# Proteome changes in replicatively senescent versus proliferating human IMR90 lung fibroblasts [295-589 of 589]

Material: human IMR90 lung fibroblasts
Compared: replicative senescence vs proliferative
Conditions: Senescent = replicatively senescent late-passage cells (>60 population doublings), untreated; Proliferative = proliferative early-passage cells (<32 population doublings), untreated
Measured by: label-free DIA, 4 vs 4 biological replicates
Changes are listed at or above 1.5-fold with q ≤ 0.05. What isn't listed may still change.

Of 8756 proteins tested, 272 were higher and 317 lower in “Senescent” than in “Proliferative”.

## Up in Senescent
Gene	Description	Fold change	Consistent replicates
SRPX	Sushi repeat-containing protein SRPX	1.7x	4/4
APOL2	Apolipoprotein L2	1.7x	4/4
SAMD9	Sterile alpha motif domain-containing protein 9	1.7x	4/4
MCTP2	Multiple C2 and transmembrane domain-containing protein 2	1.7x	4/4
AIG1	Androgen-induced gene 1 protein	1.7x	4/4
NMRK1	Nicotinamide riboside kinase 1	1.7x	4/4
GPC1	Glypican-1	1.7x	4/4
EDIL3	EGF-like repeat and discoidin I-like domain-containing protein 3	1.7x	4/4
FBXL2	F-box/LRR-repeat protein 2	1.7x	4/4
MTARC2	Mitochondrial amidoxime reducing component 2	1.7x	4/4
TBC1D2	TBC1 domain family member 2A	1.7x	4/4
KCNMA1	Calcium-activated potassium channel subunit alpha-1	1.7x	4/4
HMGA2	High mobility group AT-hook 2	1.7x	4/4
ACAD11	Acyl-CoA dehydrogenase family member 11	1.7x	4/4
SLC20A2	Sodium-dependent phosphate transporter 2	1.6x	4/4
ITPRID2	Protein ITPRID2	1.6x	4/4
SLC17A5	Sialin	1.6x	4/4
TENM4	Teneurin-4	1.6x	4/4
CYFIP2	Cytoplasmic FMR1-interacting protein 2	1.6x	4/4
PLOD2	Procollagen-lysine,2-oxoglutarate 5-dioxygenase 2	1.6x	4/4
DKK3	Dickkopf-related protein 3	1.6x	4/4
SIAE	Sialate O-acetylesterase	1.6x	4/4
EHHADH	Peroxisomal bifunctional enzyme	1.6x	4/4
CCND1	G1/S-specific cyclin-D1	1.6x	4/4
IGFBP4	Insulin-like growth factor-binding protein 4	1.6x	4/4
RECK	Reversion-inducing cysteine-rich protein with Kazal motifs	1.6x	4/4
PTPRM	Receptor-type tyrosine-protein phosphatase mu	1.6x	4/4
DHRS1	Dehydrogenase/reductase SDR family member 1	1.6x	4/4
DRAM1	DNA damage-regulated autophagy modulator protein 1	1.6x	4/4
PRKG1	cGMP-dependent protein kinase 1	1.6x	4/4
NEDD9	Enhancer of filamentation 1	1.6x	4/4
TM7SF2	Delta(14)-sterol reductase TM7SF2	1.6x	4/4
CERS1	Ceramide synthase 1	1.6x	4/4
DENND5B	DENN domain-containing protein 5B	1.6x	4/4
ACSF2	Medium-chain acyl-CoA ligase ACSF2, mitochondrial	1.6x	4/4
NOTCH3	Neurogenic locus notch homolog protein 3	1.6x	4/4
CD82	CD82 antigen	1.6x	4/4
MYLK	Myosin light chain kinase, smooth muscle	1.6x	4/4
ADA	Adenosine deaminase	1.6x	4/4
SERPINB7	Serpin B7	1.6x	4/4
SLC27A1	Long-chain fatty acid transport protein 1	1.6x	4/4
CLDN1	Claudin-1	1.6x	4/4
PSEN2	Presenilin-2	1.6x	4/4
PAG1	Phosphoprotein associated with glycosphingolipid-enriched microdomains 1	1.6x	4/4
ADAMTSL1	ADAMTS-like protein 1	1.6x	4/4
AGRN	Agrin	1.6x	4/4
GSTK1	Glutathione S-transferase kappa 1	1.6x	4/4
CYP2U1	Cytochrome P450 2U1	1.6x	4/4
TMEM35A	Novel acetylcholine receptor chaperone	1.6x	4/4
PSMB9	Proteasome subunit beta type-9	1.6x	4/4
RNASET2	Ribonuclease T2	1.6x	4/4
NIPAL3	NIPA-like protein 3	1.6x	4/4
OXTR	Oxytocin receptor	1.6x	4/4
ALDH6A1	Methylmalonate-semialdehyde/malonate-semialdehyde dehydrogenase [acylating], mitochondrial	1.6x	4/4
MINDY1	Ubiquitin carboxyl-terminal hydrolase MINDY-1	1.6x	4/4
DOK1	Docking protein 1	1.6x	4/4
SERPINE2	Glia-derived nexin	1.6x	4/4
ANO10	Anoctamin-10	1.6x	4/4
NAALADL2	Inactive N-acetylated-alpha-linked acidic dipeptidase-like protein 2	1.6x	4/4
GAA	Lysosomal alpha-glucosidase	1.6x	4/4
CYB5A	Cytochrome b5	1.6x	4/4
PRSS23	Serine protease 23	1.6x	4/4
TMEM62	Transmembrane protein 62	1.6x	4/4
LTBP1	Latent-transforming growth factor beta-binding protein 1	1.6x	4/4
MVP	Major vault protein	1.6x	4/4
IFIT1	Antiviral innate immune response effector IFIT1	1.6x	4/4
FDXR	NADPH:adrenodoxin oxidoreductase, mitochondrial	1.6x	4/4
AMPD3	AMP deaminase 3	1.6x	4/4
KCNN2	Potassium calcium-activated channel subfamily N member 2	1.6x	4/4
NES	Nestin	1.6x	4/4
ERMP1	Endoplasmic reticulum metallopeptidase 1	1.6x	4/4
FADS3	Fatty acid desaturase 3	1.6x	4/4
TAP2	Antigen peptide transporter 2	1.6x	4/4
FAP	Prolyl endopeptidase FAP	1.6x	4/4
IL32	Interleukin-32	1.6x	4/4
OGFRL1	Opioid growth factor receptor-like protein 1	1.6x	4/4
LIPA	Lysosomal acid lipase/cholesteryl ester hydrolase	1.6x	4/4
F13A1	Coagulation factor XIII A chain	1.6x	4/4
SGSH	N-sulphoglucosamine sulphohydrolase	1.6x	4/4
NRBP2	Nuclear receptor-binding protein 2	1.6x	4/4
KIAA1217	Sickle tail protein homolog	1.6x	4/4
ERO1B	ERO1-like protein beta	1.6x	4/4
COL18A1	Collagen alpha-1(XVIII) chain	1.6x	4/4
SMPDL3A	Cyclic GMP-AMP phosphodiesterase SMPDL3A	1.6x	4/4
ARHGEF6	Rho guanine nucleotide exchange factor 6	1.6x	4/4
USP53	Ubiquitin carboxyl-terminal hydrolase 53	1.6x	4/4
CDCP1	CUB domain-containing protein 1	1.6x	4/4
SELENBP1	Methanethiol oxidase	1.6x	4/4
IGFBP7	Insulin-like growth factor-binding protein 7	1.5x	4/4
EPS8L2	Epidermal growth factor receptor kinase substrate 8-like protein 2	1.5x	4/4
LACTB	Serine beta-lactamase-like protein LACTB, mitochondrial	1.5x	4/4
ST3GAL6	Type 2 lactosamine alpha-2,3-sialyltransferase	1.5x	4/4
HLA-B	HLA class I histocompatibility antigen, B alpha chain	1.5x	4/4
ANXA4	Annexin A4	1.5x	4/4
STS	Steryl-sulfatase	1.5x	4/4
VSIR	V-type immunoglobulin domain-containing suppressor of T-cell activation	1.5x	4/4
SERPINB1	Leukocyte elastase inhibitor	1.5x	4/4
FBXL8	F-box/LRR-repeat protein 8	1.5x	4/4
PPP1R14A	Protein phosphatase 1 regulatory subunit 14A	1.5x	4/4
NLRP10	NACHT, LRR and PYD domains-containing protein 10	1.5x	4/4
CTSZ	Cathepsin Z	1.5x	4/4
RNF170	E3 ubiquitin-protein ligase RNF170	1.5x	4/4
CMBL	Carboxymethylenebutenolidase homolog	1.5x	4/4
LPCAT2	Lysophosphatidylcholine acyltransferase 2	1.5x	4/4
MMAA	Methylmalonic aciduria type A protein, mitochondrial	1.5x	4/4
BCAT2	Branched-chain-amino-acid aminotransferase, mitochondrial	1.5x	4/4
ATL1	Atlastin-1	1.5x	4/4
MYO18A	Unconventional myosin-XVIIIa	1.5x	4/4
ETFDH	Electron transfer flavoprotein-ubiquinone oxidoreductase, mitochondrial	1.5x	4/4
ZMYM6	Zinc finger MYM-type protein 6	1.5x	2/2
SLC36A1	Proton-coupled amino acid transporter 1	1.5x	4/4
BNIP3	BCL2/adenovirus E1B 19 kDa protein-interacting protein 3	1.5x	4/4
RGS20	Regulator of G-protein signaling 20	1.5x	4/4
SYNGR2	Synaptogyrin-2	1.5x	4/4
ZBTB3	Zinc finger and BTB domain-containing protein 3	1.5x	3/3
UQCC4	Ubiquinol-cytochrome c reductase complex assembly factor 4	1.5x	4/4
P4HA1	Prolyl 4-hydroxylase subunit alpha-1	1.5x	4/4
DCN	Decorin	1.5x	4/4
CYSTM1	Cysteine-rich and transmembrane domain-containing protein 1	1.5x	4/4
ARSA	Arylsulfatase A	1.5x	4/4
PYROXD2	Pyridine nucleotide-disulfide oxidoreductase domain-containing protein 2	1.5x	4/4
TPCN1	Two pore channel protein 1	1.5x	4/4
PLA2G15	Lysosomal phospholipase A and acyltransferase	1.5x	4/4
ASAH1	Acid ceramidase	1.5x	4/4
TP53I3	Quinone oxidoreductase PIG3	1.5x	4/4
LRRC17	Leucine-rich repeat-containing protein 17	1.5x	4/4
STIM1	Stromal interaction molecule 1	1.5x	4/4
TAP1	Antigen peptide transporter 1	1.5x	4/4
GBE1	1,4-alpha-glucan-branching enzyme	1.5x	4/4
WIPI1	WD repeat domain phosphoinositide-interacting protein 1	1.5x	4/4
SGCD	Delta-sarcoglycan	1.5x	4/4
FRMD5	FERM domain-containing protein 5	1.5x	4/4

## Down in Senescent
Gene	Name	Fold change	Consistent replicates
DSN1	Kinetochore-associated protein DSN1 homolog	1.7x	4/4
BLM	RecQ-like DNA helicase BLM	1.7x	4/4
DDX19B	ATP-dependent RNA helicase DDX19B	1.7x	4/4
RMI1	RecQ-mediated genome instability protein 1	1.7x	4/4
RAD51AP1	RAD51-associated protein 1	1.7x	4/4
MARCHF3	E3 ubiquitin-protein ligase MARCHF3	1.7x	4/4
SUSD6	Sushi domain-containing protein 6	1.7x	4/4
CDKN3	Cyclin-dependent kinase inhibitor 3	1.7x	3/3
EME1	Structure-specific endonuclease subunit EME1	1.7x	4/4
FLRT2	Leucine-rich repeat transmembrane protein FLRT2	1.7x	4/4
TK1	Thymidine kinase, cytosolic	1.7x	4/4
H2BC26	Histone H2B type 3-B	1.7x	4/4
CTDSPL2	CTD small phosphatase-like protein 2	1.7x	4/4
SAPCD2	Suppressor APC domain-containing protein 2	1.7x	4/4
RTL6	Retrotransposon Gag-like protein 6	1.7x	4/4
OAS3	2'-5'-oligoadenylate synthase 3	1.7x	4/4
FANCD2	Fanconi anemia group D2 protein	1.7x	4/4
PLIN2	Perilipin-2	1.7x	4/4
CENPH	Centromere protein H	1.6x	4/4
CTTNBP2	Cortactin-binding protein 2	1.6x	4/4
KLF3	Krueppel-like factor 3	1.6x	3/3
CHSY3	Chondroitin sulfate synthase 3	1.6x	4/4
LAPTM4B	Lysosomal-associated transmembrane protein 4B	1.6x	4/4
MFAP3	Microfibril-associated glycoprotein 3	1.6x	4/4
SSBP3	Single-stranded DNA-binding protein 3	1.6x	4/4
RECQL4	ATP-dependent DNA helicase Q4	1.6x	4/4
CDCA8	Borealin	1.6x	4/4
KIF15	Kinesin-like protein KIF15	1.6x	4/4
FAM111B	Serine protease FAM111B	1.6x	4/4
MMP1	Interstitial collagenase	1.6x	4/4
PXK	PX domain-containing protein kinase-like protein	1.6x	4/4
GINS3	DNA replication complex GINS protein PSF3	1.6x	4/4
RAD51	DNA repair protein RAD51 homolog 1	1.6x	4/4
NCAPD3	Condensin-2 complex subunit D3	1.6x	4/4
PRSS12	Neurotrypsin	1.6x	4/4
MCM3	DNA replication licensing factor MCM3	1.6x	4/4
RNFT2	E3 ubiquitin-protein ligase RNFT2	1.6x	4/4
KIF11	Kinesin-like protein KIF11	1.6x	4/4
MCM2	DNA replication licensing factor MCM2	1.6x	4/4
EGR1	Early growth response protein 1	1.6x	4/4
MCM6	DNA replication licensing factor MCM6	1.6x	4/4
H1-10	Histone H1.10	1.6x	4/4
NCAPG2	Condensin-2 complex subunit G2	1.6x	4/4
NDFIP1	NEDD4 family-interacting protein 1	1.6x	4/4
BIRC5	Baculoviral IAP repeat-containing protein 5	1.6x	4/4
ORC1	Origin recognition complex subunit 1	1.6x	4/4
SPC25	Kinetochore protein Spc25	1.6x	4/4
USP1	Ubiquitin carboxyl-terminal hydrolase 1	1.6x	4/4
MCM5	DNA replication licensing factor MCM5	1.6x	4/4
NSD2	Histone-lysine N-methyltransferase NSD2	1.6x	4/4
MFSD14B	Hippocampus abundant transcript-like protein 1	1.6x	4/4
BUB1B	Mitotic checkpoint serine/threonine-protein kinase BUB1 beta	1.6x	4/4
MCM4	DNA replication licensing factor MCM4	1.6x	4/4
NUSAP1	Nucleolar and spindle-associated protein 1	1.6x	4/4
INCENP	Inner centromere protein	1.6x	4/4
ZSCAN20	Zinc finger and SCAN domain-containing protein 20	1.6x	2/2
GEN1	Flap endonuclease GEN homolog 1	1.6x	4/4
TRABD2A	Metalloprotease TIKI1	1.6x	2/2
SLC43A3	Equilibrative nucleobase transporter 1	1.6x	4/4
HMGB2	High mobility group protein B2	1.6x	4/4
ZNF22	Zinc finger protein 22	1.6x	4/4
CDKN2AIPNL	CDKN2AIP N-terminal-like protein	1.6x	4/4
AURKB	Aurora kinase B	1.6x	4/4
ASPHD1	Aspartate beta-hydroxylase domain-containing protein 1	1.6x	2/2
RRM2	Ribonucleoside-diphosphate reductase subunit M2	1.6x	4/4
STIL	SCL-interrupting locus protein	1.6x	4/4
SYNE2	Nesprin-2	1.6x	4/4
BNC2	Zinc finger protein basonuclin-2	1.6x	4/4
H2AC21	Histone H2A type 2-B	1.6x	4/4
FOXP1	Forkhead box protein P1	1.6x	4/4
RELT	Tumor necrosis factor receptor superfamily member 19L	1.6x	4/4
CCN2	CCN family member 2	1.6x	4/4
MCM7	DNA replication licensing factor MCM7	1.6x	4/4
H1-4	Histone H1.4	1.6x	4/4
APOBEC3B	DNA dC->dU-editing enzyme APOBEC-3B	1.6x	4/4
CDCA2	Cell division cycle-associated protein 2	1.6x	4/4
CRISPLD2	Cysteine-rich secretory protein LCCL domain-containing 2	1.6x	4/4
CALHM2	Calcium homeostasis modulator protein 2	1.6x	2/2
MACROH2A2	Core histone macro-H2A.2	1.6x	4/4
UBE2T	Ubiquitin-conjugating enzyme E2 T	1.6x	4/4
PIMREG	Protein PIMREG	1.6x	4/4
FANCI	Fanconi anemia group I protein	1.6x	4/4
SLC1A4	Neutral amino acid transporter A	1.6x	4/4
CKAP2L	Cytoskeleton-associated protein 2-like	1.6x	4/4
TGFB1	Transforming growth factor beta-1 proprotein	1.6x	4/4
PARP2	Poly [ADP-ribose] polymerase 2	1.6x	4/4
XRCC3	DNA repair protein XRCC3	1.6x	4/4
GINS1	DNA replication complex GINS protein PSF1	1.6x	4/4
PRIM2	DNA primase large subunit	1.6x	4/4
LAMA5	Laminin subunit alpha-5	1.6x	4/4
MLLT11	Protein AF1q	1.6x	4/4
KSR1	Kinase suppressor of Ras 1	1.6x	4/4
SKA1	SKA complex subunit 1	1.6x	4/4
SIRT1	NAD-dependent protein deacetylase sirtuin-1	1.6x	4/4
BRIP1	Fanconi anemia group J protein	1.6x	4/4
MGMT	Methylated-DNA--protein-cysteine methyltransferase	1.6x	4/4
PRRX1	Paired mesoderm homeobox protein 1	1.6x	4/4
SKA2	Spindle and kinetochore-associated protein 2	1.5x	4/4
CCNB1	G2/mitotic-specific cyclin-B1	1.5x	4/4
DHX40	Probable ATP-dependent RNA helicase DHX40	1.5x	4/4
CENPO	Centromere protein O	1.5x	4/4
NR2F2	COUP transcription factor 2	1.5x	4/4
NCAPH	Condensin complex subunit 2	1.5x	4/4
CENPI	Centromere protein I	1.5x	4/4
OIP5	Protein Mis18-beta	1.5x	4/4
SMC4	Structural maintenance of chromosomes protein 4	1.5x	4/4
TMEM98	Transmembrane protein 98	1.5x	4/4
CLDN4	Claudin-4	1.5x	4/4
CENPK	Centromere protein K	1.5x	4/4
FLI1	Friend leukemia integration 1 transcription factor	1.5x	4/4
HIRIP3	HIRA-interacting protein 3	1.5x	4/4
NCAPD2	Condensin complex subunit 1	1.5x	4/4
CORIN	Atrial natriuretic peptide-converting enzyme	1.5x	3/3
CHAF1B	Chromatin assembly factor 1 subunit B	1.5x	4/4
SGO2	Shugoshin 2	1.5x	4/4
FOXC2	Forkhead box protein C2	1.5x	4/4
RIF1	Telomere-associated protein RIF1	1.5x	4/4
AXL	Tyrosine-protein kinase receptor UFO	1.5x	4/4
SPC24	Kinetochore protein Spc24	1.5x	4/4
TPX2	Targeting protein for Xklp2	1.5x	4/4
DNMT1	DNA (cytosine-5)-methyltransferase 1	1.5x	4/4
GPRC5A	Retinoic acid-induced protein 3	1.5x	4/4
MPLKIP	M-phase-specific PLK1-interacting protein	1.5x	4/4
JADE1	Protein Jade-1	1.5x	4/4
MGARP	Protein MGARP	1.5x	4/4
POLE	DNA polymerase epsilon catalytic subunit A	1.5x	4/4
DNAJC9	DnaJ homolog subfamily C member 9	1.5x	4/4
LBR	Delta(14)-sterol reductase LBR	1.5x	4/4
MAMLD1	Mastermind-like domain-containing protein 1	1.5x	4/4
SLC7A2	Cationic amino acid transporter 2	1.5x	4/4
KIF20A	Kinesin-like protein KIF20A	1.5x	4/4
ESPL1	Separin	1.5x	4/4
PHF19	PHD finger protein 19	1.5x	4/4
KIF4A	Chromosome-associated kinesin KIF4A	1.5x	4/4
NAB2	NGFI-A-binding protein 2	1.5x	4/4
ORC6	Origin recognition complex subunit 6	1.5x	4/4
PKMYT1	Membrane-associated tyrosine- and threonine-specific cdc2-inhibitory kinase	1.5x	4/4
IRF2	Interferon regulatory factor 2	1.5x	4/4
BEND3	BEN domain-containing protein 3	1.5x	4/4
CRIPT	Cysteine-rich PDZ-binding protein	1.5x	4/4
BRCA1	Breast cancer type 1 susceptibility protein	1.5x	4/4
FOXL1	Forkhead box protein L1	1.5x	4/4
ZNF580	Zinc finger protein 580	1.5x	4/4
PBX1	Pre-B-cell leukemia transcription factor 1	1.5x	4/4
IER5	Immediate early response gene 5 protein	1.5x	4/4
SYT11	Synaptotagmin-11	1.5x	4/4
NCAPH2	Condensin-2 complex subunit H2	1.5x	4/4
NOLC1	Nucleolar and coiled-body phosphoprotein 1	1.5x	4/4
TAF9B	Transcription initiation factor TFIID subunit 9B	1.5x	4/4
ASF1B	Histone chaperone ASF1B	1.5x	4/4
ZNF146	Zinc finger protein OZF	1.5x	4/4
H2BK1	Histone H2B type 2-K1	1.5x	4/4
SATB2	DNA-binding protein SATB2	1.5x	4/4
ECT2	Protein ECT2	1.5x	4/4
PLEKHG4B	Pleckstrin homology domain-containing family G member 4B	1.5x	2/2
JADE3	Protein Jade-3	1.5x	4/4
NCAPG	Condensin complex subunit 3	1.5x	4/4
TMPO	Lamina-associated polypeptide 2, isoform alpha	1.5x	4/4
RAD18	E3 ubiquitin-protein ligase RAD18	1.5x	4/4
TGFBR1	TGF-beta receptor type-1	1.5x	4/4
PRR11	Proline-rich protein 11	1.5x	4/4
GPATCH4	G patch domain-containing protein 4	1.5x	4/4
CASP2	Caspase-2	1.5x	4/4